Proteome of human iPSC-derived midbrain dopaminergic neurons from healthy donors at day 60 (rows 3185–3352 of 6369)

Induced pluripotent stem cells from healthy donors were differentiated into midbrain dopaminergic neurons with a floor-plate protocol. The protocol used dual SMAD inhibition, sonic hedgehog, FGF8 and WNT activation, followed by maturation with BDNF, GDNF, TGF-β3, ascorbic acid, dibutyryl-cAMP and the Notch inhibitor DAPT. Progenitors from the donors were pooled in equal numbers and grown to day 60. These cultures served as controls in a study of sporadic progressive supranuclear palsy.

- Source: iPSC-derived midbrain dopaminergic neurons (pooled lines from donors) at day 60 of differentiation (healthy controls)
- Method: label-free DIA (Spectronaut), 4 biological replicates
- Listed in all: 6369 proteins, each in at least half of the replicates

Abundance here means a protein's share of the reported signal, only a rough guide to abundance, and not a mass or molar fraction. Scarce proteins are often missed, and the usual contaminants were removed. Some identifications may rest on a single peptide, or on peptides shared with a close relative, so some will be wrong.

CACNA2D2 (Voltage-dependent calcium channel subunit alpha-2/delta-2): 36 ppm; FLII (Protein flightless-1 homolog): 36 ppm; MFSD10 (Major facilitator superfamily domain-containing protein 10): 36 ppm; KIFBP (KIF-binding protein): 36 ppm; RAB11A (Ras-related protein Rab-11A): 36 ppm; PEX5 (Peroxisomal targeting signal 1 receptor): 36 ppm; DNAJC2 (DnaJ homolog subfamily C member 2): 36 ppm; HGSNAT (Heparan-alpha-glucosaminide N-acetyltransferase): 36 ppm; SIL1 (Nucleotide exchange factor SIL1): 36 ppm; CC2D1A (Coiled-coil and C2 domain-containing protein 1A): 36 ppm; MGST1 (Microsomal glutathione S-transferase 1): 36 ppm; PDPR (Pyruvate dehydrogenase phosphatase regulatory subunit, mitochondrial): 36 ppm; HDAC6 (Protein deacetylase HDAC6): 36 ppm; CCDC92 (Coiled-coil domain-containing protein 92): 36 ppm; SPINT2 (Kunitz-type protease inhibitor 2): 36 ppm; MBNL1 (Muscleblind-like protein 1): 36 ppm; COA7 (Cytochrome c oxidase assembly factor 7): 36 ppm; POFUT2 (GDP-fucose protein O-fucosyltransferase 2): 36 ppm; RAB13 (Ras-related protein Rab-13): 36 ppm; PCYT1A (Choline-phosphate cytidylyltransferase A): 36 ppm.
CFAP36 (Cilia- and flagella-associated protein 36): 36 ppm; NT5DC3 (5'-nucleotidase domain-containing protein 3): 36 ppm; RABGAP1L (Rab GTPase-activating protein 1-like): 36 ppm; GON7 (EKC/KEOPS complex subunit GON7): 36 ppm; DCK (Deoxycytidine kinase): 36 ppm; PCDH1 (Protocadherin-1): 36 ppm; UNC119 (Protein unc-119 homolog A): 36 ppm; EPHX2 (Bifunctional epoxide hydrolase 2): 36 ppm; SUMO3 (Small ubiquitin-related modifier 3): 36 ppm; NCK1 (SH2/SH3 adapter protein NCK1): 36 ppm; HMGA1 (High mobility group protein HMG-I/HMG-Y): 36 ppm; PLXNB2 (Plexin-B2): 36 ppm; GPRASP2 (G-protein coupled receptor-associated sorting protein 2): 36 ppm; PPP1R14C (Protein phosphatase 1 regulatory subunit 14C): 36 ppm; FAM219A (Protein FAM219A): 36 ppm; POLR2E (DNA-directed RNA polymerases I, II, and III subunit RPABC1): 36 ppm; GEMIN5 (Gem-associated protein 5): 36 ppm; TMEM98 (Transmembrane protein 98): 36 ppm; PRKAB1 (5'-AMP-activated protein kinase subunit beta-1): 36 ppm; NUDCD1 (NudC domain-containing protein 1): 36 ppm.
BACE1 (Beta-secretase 1): 36 ppm; SEH1L (Nucleoporin SEH1): 36 ppm; SULT4A1 (Sulfotransferase 4A1): 36 ppm; SF3B5 (Splicing factor 3B subunit 5): 36 ppm; HSP90AA4P (Putative heat shock protein HSP 90-alpha A4): 36 ppm; RIN1 (Ras and Rab interactor 1): 36 ppm; CYRIA (CYFIP-related Rac1 interactor A): 36 ppm; C1QTNF4 (Complement C1q tumor necrosis factor-related protein 4): 36 ppm; GPC6 (Glypican-6): 36 ppm; NSG2 (Neuronal vesicle trafficking-associated protein 2): 36 ppm; CBR3 (Carbonyl reductase [NADPH] 3): 36 ppm; NUDT16 (U8 snoRNA-decapping enzyme): 35 ppm; MRPL41 (Large ribosomal subunit protein mL41): 35 ppm; RILPL1 (RILP-like protein 1): 35 ppm; UBE2G1 (Ubiquitin-conjugating enzyme E2 G1): 35 ppm; TIA1 (Cytotoxic granule associated RNA binding protein TIA1): 35 ppm; VAMP3 (Vesicle-associated membrane protein 3): 35 ppm; YIPF4 (Protein YIPF4): 35 ppm; COMMD1 (COMM domain-containing protein 1): 35 ppm; MRPL49 (Large ribosomal subunit protein mL49): 35 ppm.
RAP2C (Ras-related protein Rap-2c): 35 ppm; DCTN6 (Dynactin subunit 6): 35 ppm; RAVER1 (Ribonucleoprotein PTB-binding 1): 35 ppm; SNRPF (Small nuclear ribonucleoprotein F): 35 ppm; SIRT5 (NAD-dependent protein deacylase sirtuin-5, mitochondrial): 35 ppm; MMS19 (MMS19 nucleotide excision repair protein homolog): 35 ppm; DIP2C (Disco-interacting protein 2 homolog C): 35 ppm; PTPRF (Receptor-type tyrosine-protein phosphatase F): 35 ppm; SCPEP1 (Retinoid-inducible serine carboxypeptidase): 35 ppm; LMBRD1 (Lysosomal cobalamin transport escort protein LMBD1): 35 ppm; CNTFR (Ciliary neurotrophic factor receptor subunit alpha): 35 ppm; PRKCI (Protein kinase C iota type): 35 ppm; PSMG1 (Proteasome assembly chaperone 1): 35 ppm; PPFIBP1 (Liprin-beta-1): 35 ppm; DPY30 (Protein dpy-30 homolog): 35 ppm; ELP1 (Elongator complex protein 1): 35 ppm; MME (Neprilysin): 35 ppm; CRACD (Capping protein-inhibiting regulator of actin dynamics): 35 ppm; AKT1S1 (Proline-rich AKT1 substrate 1): 35 ppm; FNDC3B (Fibronectin type III domain-containing protein 3B): 35 ppm.
GGA1 (ADP-ribosylation factor-binding protein GGA1): 35 ppm; USP10 (Ubiquitin carboxyl-terminal hydrolase 10): 35 ppm; CHCHD2 (Coiled-coil-helix-coiled-coil-helix domain-containing protein 2): 35 ppm; PPP1R8 (Nuclear inhibitor of protein phosphatase 1): 35 ppm; CNTN2 (Contactin-2): 35 ppm; MTREX (Exosome RNA helicase MTR4): 35 ppm; ACTL6B (Actin-like protein 6B): 35 ppm; CCDC90B (Coiled-coil domain-containing protein 90B, mitochondrial): 35 ppm; XRCC1 (DNA repair protein XRCC1): 35 ppm; ASPN (Asporin): 35 ppm; LZTFL1 (Leucine zipper transcription factor-like protein 1): 35 ppm; YIPF3 (Protein YIPF3): 35 ppm; HARS2 (Histidine--tRNA ligase, mitochondrial): 35 ppm; URM1 (Ubiquitin-related modifier 1): 35 ppm; QRICH1 (Transcriptional regulator QRICH1): 35 ppm; MIX23 (Protein MIX23): 35 ppm; UBXN4 (UBX domain-containing protein 4): 35 ppm; SERF2 (Small EDRK-rich factor 2): 35 ppm; GDE1 (Glycerophosphodiester phosphodiesterase 1): 35 ppm; FAM91A1 (Protein FAM91A1): 35 ppm.
NIBAN1 (Protein Niban 1): 34 ppm; UBXN6 (UBX domain-containing protein 6): 34 ppm; USP15 (Ubiquitin carboxyl-terminal hydrolase 15): 34 ppm; TMEM70 (Transmembrane protein 70, mitochondrial): 34 ppm; TMEM100 (Transmembrane protein 100): 34 ppm; ZNF185 (Zinc finger protein 185): 34 ppm; ZNF638 (Zinc finger protein 638): 34 ppm; NECAP2 (Adaptin ear-binding coat-associated protein 2): 34 ppm; SLC30A9 (Proton-coupled zinc antiporter SLC30A9, mitochondrial): 34 ppm; SART1 (U4/U6.U5 tri-snRNP-associated protein 1): 34 ppm; PRRC2C (Protein PRRC2C): 34 ppm; EMC8 (ER membrane protein complex subunit 8): 34 ppm; ISCA2 (Iron-sulfur cluster assembly 2 homolog, mitochondrial): 34 ppm; HBS1L (HBS1-like protein): 34 ppm; TRIQK (Triple QxxK/R motif-containing protein): 34 ppm; NFS1 (Cysteine desulfurase): 34 ppm; YTHDF3 (YTH domain-containing family protein 3): 34 ppm; MT3 (Metallothionein-3): 34 ppm; LRBA (Lipopolysaccharide-responsive and beige-like anchor protein): 34 ppm; ASRGL1 (Isoaspartyl peptidase/L-asparaginase): 34 ppm.
HDAC4 (Histone deacetylase 4): 34 ppm; TGFBRAP1 (Transforming growth factor-beta receptor-associated protein 1): 34 ppm; MTMR2 (Phosphatidylinositol-3,5-bisphosphate 3-phosphatase MTMR2): 34 ppm; SARS2 (Serine--tRNA ligase, mitochondrial): 34 ppm; SMARCB1 (SWI/SNF-related matrix-associated actin-dependent regulator of chromatin subfamily B member 1): 34 ppm; AGAP3 (Arf-GAP with GTPase, ANK repeat and PH domain-containing protein 3): 34 ppm; CD34 (Hematopoietic progenitor cell antigen CD34): 34 ppm; CLPB (Mitochondrial disaggregase): 34 ppm; TBCC (Tubulin-specific chaperone C): 34 ppm; VAMP4 (Vesicle-associated membrane protein 4): 34 ppm; FAM20B (Glycosaminoglycan xylosylkinase): 34 ppm; BAD (Bcl2-associated agonist of cell death): 34 ppm; CLGN (Calmegin): 34 ppm; KCNS1 (Delayed-rectifier potassium channel regulatory subunit KCNS1): 34 ppm; IRF2BPL (Probable E3 ubiquitin-protein ligase IRF2BPL): 34 ppm; RNF126 (E3 ubiquitin-protein ligase RNF126): 34 ppm; PUDP (Pseudouridine-5'-phosphatase): 34 ppm; CYFIP1 (Cytoplasmic FMR1-interacting protein 1): 34 ppm; ELOVL1 (Very long chain fatty acid elongase 1): 34 ppm; COPZ2 (Coatomer subunit zeta-2): 34 ppm.
THSD7A (Thrombospondin type-1 domain-containing protein 7A): 34 ppm; SKIC2 (Superkiller complex protein 2): 34 ppm; MRPS18B (Small ribosomal subunit protein mS40): 34 ppm; METTL26 (Methyltransferase-like 26): 34 ppm; BABAM1 (BRISC and BRCA1-A complex member 1): 34 ppm; ILKAP (Integrin-linked kinase-associated serine/threonine phosphatase 2C): 34 ppm; DDX19B (ATP-dependent RNA helicase DDX19B): 34 ppm; RAP1GAP (Rap1 GTPase-activating protein 1): 34 ppm; PRKAA1 (5'-AMP-activated protein kinase catalytic subunit alpha-1): 34 ppm; CORO2B (Coronin-2B): 34 ppm; MRPS21 (Small ribosomal subunit protein bS21m): 34 ppm; CD2AP (CD2-associated protein): 33 ppm; TBCE (Tubulin-specific chaperone E): 33 ppm; VAMP5 (Vesicle-associated membrane protein 5): 33 ppm; KIFAP3 (Kinesin-associated protein 3): 33 ppm; RWDD1 (RWD domain-containing protein 1): 33 ppm; GGT5 (Glutathione hydrolase 5 proenzyme): 33 ppm; BNIP3L (BCL2/adenovirus E1B 19 kDa protein-interacting protein 3-like): 33 ppm; TRAPPC2/TRAPPC2B (Trafficking protein particle complex subunit 2): 33 ppm; TENM1 (Teneurin-1): 33 ppm.
U2SURP (U2 snRNP-associated SURP motif-containing protein): 33 ppm; POLR2B (DNA-directed RNA polymerase II subunit RPB2): 33 ppm; SFRP2 (Secreted frizzled-related protein 2): 33 ppm; MYO6 (Unconventional myosin-VI): 33 ppm; MXRA8 (Matrix remodeling-associated protein 8): 33 ppm; GRIA2 (Glutamate receptor 2): 33 ppm; TSC22D3 (TSC22 domain family protein 3): 33 ppm; PGAM5 (Serine/threonine-protein phosphatase PGAM5, mitochondrial): 33 ppm.